Isovaleryl-CoA dehydrogenase, mitochondrial (IVD) in Equus caballus

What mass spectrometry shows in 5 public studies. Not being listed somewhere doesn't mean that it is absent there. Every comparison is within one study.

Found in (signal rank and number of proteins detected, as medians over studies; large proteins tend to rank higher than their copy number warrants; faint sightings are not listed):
• right ventricle [no. 250 of 4600 (1 study)]
• right atrium [no. 240 of 3900 (2 studies, 200 to 290)]
• left ventricle [no. 280 of 3600 (2 studies, 260 to 300)]
• left atrium [no. 260 of 3100 (3 studies, 250 to 320)]
• endometrium [no. 820 of 2000 (1 study)]
• superficial digital flexor tendon [no. 1600 of 4600 (1 study)]
• common digital extensor tendon [no. 1700 of 3800 (1 study)]
• deep digital flexor tendon [no. 1800 of 3900 (1 study)]